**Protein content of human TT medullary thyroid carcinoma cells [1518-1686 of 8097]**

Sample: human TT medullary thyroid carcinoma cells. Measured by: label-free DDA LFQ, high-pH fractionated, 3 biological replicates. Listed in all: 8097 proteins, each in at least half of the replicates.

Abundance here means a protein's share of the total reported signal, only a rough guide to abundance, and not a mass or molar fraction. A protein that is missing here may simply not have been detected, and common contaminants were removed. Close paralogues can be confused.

| Rank | Gene | Protein id | Abundance (ppm) | Found in |
| --- | --- | --- | --- | --- |
| 1518 | TM9SF1 | O15321 | 120 | 3/3 |
| 1519 | AP3M1 | Q9Y2T2 | 120 | 3/3 |
| 1520 | PDCD6 | O75340 | 120 | 3/3 |
| 1521 | SNX1 | Q13596 | 120 | 3/3 |
| 1522 | UFM1 | P61960 | 120 | 3/3 |
| 1523 | NDUFA13 | Q9P0J0 | 120 | 3/3 |
| 1524 | PYCR1 | P32322 | 120 | 3/3 |
| 1525 | AGR2 | O95994 | 120 | 3/3 |
| 1526 | TSFM | P43897 | 120 | 3/3 |
| 1527 | GPHN | Q9NQX3 | 120 | 3/3 |
| 1528 | HDAC1 | Q13547 | 120 | 3/3 |
| 1529 | BAG3 | O95817 | 120 | 3/3 |
| 1530 | CHID1 | Q9BWS9 | 120 | 3/3 |
| 1531 | DNAJC8 | O75937 | 120 | 3/3 |
| 1532 | GLYR1 | Q49A26 | 120 | 3/3 |
| 1533 | GAR1 | Q9NY12 | 120 | 3/3 |
| 1534 | ANK3 | Q12955 | 120 | 3/3 |
| 1535 | DLG1 | Q12959 | 120 | 3/3 |
| 1536 | PPA2 | Q9H2U2 | 120 | 3/3 |
| 1537 | ZC3H4 | Q9UPT8 | 120 | 3/3 |
| 1538 | LONP2 | Q86WA8 | 120 | 3/3 |
| 1539 | POLR1A | O95602 | 120 | 3/3 |
| 1540 | DIABLO | Q9NR28 | 120 | 3/3 |
| 1541 | VTI1B | Q9UEU0 | 120 | 3/3 |
| 1542 | S100A13 | Q99584 | 120 | 3/3 |
| 1543 | MRPL49 | Q13405 | 120 | 3/3 |
| 1544 | NDUFA4 | O00483 | 120 | 3/3 |
| 1545 | UBE2D3 | P61077 | 120 | 3/3 |
| 1546 | ALDH4A1 | P30038 | 120 | 3/3 |
| 1547 | EXOC4 | Q96A65 | 120 | 3/3 |
| 1548 | ADD1 | P35611 | 120 | 3/3 |
| 1549 | YKT6 | O15498 | 120 | 3/3 |
| 1550 | SDF4 | Q9BRK5 | 120 | 3/3 |
| 1551 | PNPLA6 | Q8IY17 | 120 | 3/3 |
| 1552 | SPTLC1 | O15269 | 120 | 3/3 |
| 1553 | SDC1 | P18827 | 120 | 3/3 |
| 1554 | DDX24 | Q9GZR7 | 120 | 3/3 |
| 1555 | RTRAF | Q9Y224 | 120 | 3/3 |
| 1556 | STAU2 | Q9NUL3 | 120 | 3/3 |
| 1557 | PLXNA2 | O75051 | 120 | 3/3 |
| 1558 | EML1 | O00423 | 120 | 3/3 |
| 1559 | P4HA2 | O15460 | 120 | 3/3 |
| 1560 | MAPK3 | P27361 | 120 | 3/3 |
| 1561 | ARHGAP4 | P98171 | 120 | 3/3 |
| 1562 | DARS2 | Q6PI48 | 120 | 3/3 |
| 1563 | MRPL9 | Q9BYD2 | 120 | 3/3 |
| 1564 | SMARCC1 | Q92922 | 120 | 3/3 |
| 1565 | ACADSB | P45954 | 120 | 3/3 |
| 1566 | INF2 | Q27J81 | 120 | 3/3 |
| 1567 | MAN2B1 | O00754 | 120 | 3/3 |
| 1568 | RPS5 | P46782 | 120 | 3/3 |
| 1569 | SYT7 | O43581 | 120 | 3/3 |
| 1570 | MAT2A | P31153 | 120 | 3/3 |
| 1571 | NDRG1 | Q92597 | 120 | 3/3 |
| 1572 | MGST3 | O14880 | 120 | 3/3 |
| 1573 | DCXR | Q7Z4W1 | 120 | 3/3 |
| 1574 | MAGEA4 | P43358 | 120 | 3/3 |
| 1575 | LEMD2 | Q8NC56 | 120 | 3/3 |
| 1576 | PAM16 | Q9Y3D7 | 120 | 3/3 |
| 1577 | RBM3 | P98179 | 120 | 3/3 |
| 1578 | NCSTN | Q92542 | 120 | 3/3 |
| 1579 | ALDH5A1 | P51649 | 120 | 3/3 |
| 1580 | ATP2C1 | P98194 | 120 | 3/3 |
| 1581 | GIT1 | Q9Y2X7 | 120 | 3/3 |
| 1582 | LGMN | Q99538 | 120 | 3/3 |
| 1583 | SUGP2 | Q8IX01 | 120 | 3/3 |
| 1584 | CTNNA2 | P26232 | 120 | 3/3 |
| 1585 | USP39 | Q53GS9 | 120 | 3/3 |
| 1586 | LIG3 | P49916 | 120 | 3/3 |
| 1587 | GHDC | Q8N2G8 | 120 | 3/3 |
| 1588 | NCBP1 | Q09161 | 120 | 3/3 |
| 1589 | FAM114A2 | Q9NRY5 | 120 | 3/3 |
| 1590 | SPCS3 | P61009 | 120 | 3/3 |
| 1591 | HNRNPH2 | P55795 | 120 | 3/3 |
| 1592 | TPM1 | P09493 | 120 | 3/3 |
| 1593 | GLO1 | Q04760 | 120 | 3/3 |
| 1594 | ME1 | P48163 | 120 | 3/3 |
| 1595 | RAB18 | Q9NP72 | 120 | 3/3 |
| 1596 | NCEH1 | Q6PIU2 | 120 | 3/3 |
| 1597 | PLCB4 | Q15147 | 120 | 3/3 |
| 1598 | RBM10 | P98175 | 120 | 3/3 |
| 1599 | PPFIA1 | Q13136 | 110 | 3/3 |
| 1600 | ACP2 | P11117 | 110 | 3/3 |
| 1601 | PLRG1 | O43660 | 110 | 3/3 |
| 1602 | OSBPL8 | Q9BZF1 | 110 | 3/3 |
| 1603 | TBCD | Q9BTW9 | 110 | 3/3 |
| 1604 | MARCKSL1 | P49006 | 110 | 3/3 |
| 1605 | MPC2 | O95563 | 110 | 3/3 |
| 1606 | BLTP3A | Q6BDS2 | 110 | 3/3 |
| 1607 | SNRPA | P09012 | 110 | 3/3 |
| 1608 | MATN2 | O00339 | 110 | 3/3 |
| 1609 | ALDH1A1 | P00352 | 110 | 3/3 |
| 1610 | NIPBL | Q6KC79 | 110 | 3/3 |
| 1611 | UBXN1 | Q04323 | 110 | 3/3 |
| 1612 | NDUFA6 | P56556 | 110 | 3/3 |
| 1613 | MAOB | P27338 | 110 | 3/3 |
| 1614 | PFDN1 | O60925 | 110 | 3/3 |
| 1615 | CLMN | Q96JQ2 | 110 | 3/3 |
| 1616 | PDCD10 | Q9BUL8 | 110 | 3/3 |
| 1617 | TARS2 | Q9BW92 | 110 | 3/3 |
| 1618 | NRCAM | Q92823 | 110 | 3/3 |
| 1619 | CTR9 | Q6PD62 | 110 | 3/3 |
| 1620 | GEMIN5 | Q8TEQ6 | 110 | 3/3 |
| 1621 | COG1 | Q8WTW3 | 110 | 3/3 |
| 1622 | ESRP1 | Q6NXG1 | 110 | 3/3 |
| 1623 | RANBP3 | Q9H6Z4 | 110 | 3/3 |
| 1624 | ATP6AP1 | Q15904 | 110 | 3/3 |
| 1625 | DNAJA3 | Q96EY1 | 110 | 3/3 |
| 1626 | FAM169A | Q9Y6X4 | 110 | 3/3 |
| 1627 | CSTB | P04080 | 110 | 3/3 |
| 1628 | ADPRS | Q9NX46 | 110 | 3/3 |
| 1629 | MARK2 | Q7KZI7 | 110 | 3/3 |
| 1630 | IST1 | P53990 | 110 | 3/3 |
| 1631 | DPP7 | Q9UHL4 | 110 | 3/3 |
| 1632 | TTC19 | Q6DKK2 | 110 | 3/3 |
| 1633 | SRSF6 | Q13247 | 110 | 3/3 |
| 1634 | G3BP2 | Q9UN86 | 110 | 3/3 |
| 1635 | TJP1 | Q07157 | 110 | 3/3 |
| 1636 | SPATA20 | Q8TB22 | 110 | 3/3 |
| 1637 | CIAPIN1 | Q6FI81 | 110 | 3/3 |
| 1638 | SAFB | Q15424 | 110 | 3/3 |
| 1639 | VPS4B | O75351 | 110 | 3/3 |
| 1640 | PMVK | Q15126 | 110 | 3/3 |
| 1641 | JPT1 | Q9UK76 | 110 | 3/3 |
| 1642 | UTRN | P46939 | 110 | 3/3 |
| 1643 | PI4K2A | Q9BTU6 | 110 | 3/3 |
| 1644 | CD109 | Q6YHK3 | 110 | 3/3 |
| 1645 | PPP2CB | P62714 | 110 | 3/3 |
| 1646 | PRPF3 | O43395 | 110 | 3/3 |
| 1647 | HTRA2 | O43464 | 110 | 3/3 |
| 1648 | DNAJC11 | Q9NVH1 | 110 | 3/3 |
| 1649 | BLVRA | P53004 | 110 | 3/3 |
| 1650 | KIFC1 | Q9BW19 | 110 | 3/3 |
| 1651 | EIF4E | P06730 | 110 | 3/3 |
| 1652 | NFASC | O94856 | 110 | 3/3 |
| 1653 | PTGES3 | Q15185 | 110 | 3/3 |
| 1654 | MTOR | P42345 | 110 | 3/3 |
| 1655 | LIN7C | Q9NUP9 | 110 | 3/3 |
| 1656 | SNX2 | O60749 | 110 | 3/3 |
| 1657 | ARL6IP5 | O75915 | 110 | 3/3 |
| 1658 | AKAP12 | Q02952 | 110 | 2/3 |
| 1659 | FBLL1 | A6NHQ2 | 110 | 3/3 |
| 1660 | ATP5F1EP2/ATP5F1E | Q5VTU8 | 110 | 3/3 |
| 1661 | BIRC6 | Q9NR09 | 110 | 3/3 |
| 1662 | PKP3 | Q9Y446 | 110 | 3/3 |
| 1663 | RER1 | O15258 | 110 | 3/3 |
| 1664 | NCAPD2 | Q15021 | 110 | 3/3 |
| 1665 | PRPF4 | O43172 | 110 | 3/3 |
| 1666 | MRPL41 | Q8IXM3 | 110 | 3/3 |
| 1667 | SEC22B | O75396 | 110 | 3/3 |
| 1668 | BAX | Q07812 | 110 | 3/3 |
| 1669 | RAB3GAP1 | Q15042 | 110 | 3/3 |
| 1670 | RPL36 | Q9Y3U8 | 110 | 3/3 |
| 1671 | FABP5 | Q01469 | 110 | 3/3 |
| 1672 | DPF2 | Q92785 | 110 | 3/3 |
| 1673 | SPRYD4 | Q8WW59 | 110 | 3/3 |
| 1674 | DDX18 | Q9NVP1 | 110 | 3/3 |
| 1675 | HERC2 | O95714 | 110 | 3/3 |
| 1676 | DDAH1 | O94760 | 110 | 3/3 |
| 1677 | MOV10 | Q9HCE1 | 110 | 3/3 |
| 1678 | ACTR1B | P42025 | 110 | 3/3 |
| 1679 | RDX | P35241 | 110 | 3/3 |
| 1680 | AQR | O60306 | 110 | 3/3 |
| 1681 | ACTR2 | P61160 | 110 | 3/3 |
| 1682 | PPP6R3 | Q5H9R7 | 110 | 3/3 |
| 1683 | L1RE1 | Q9UN81 | 110 | 3/3 |
| 1684 | POLR2E | P19388 | 110 | 3/3 |
| 1685 | FAU | P62861 | 110 | 3/3 |
| 1686 | COPG2 | Q9UBF2 | 110 | 3/3 |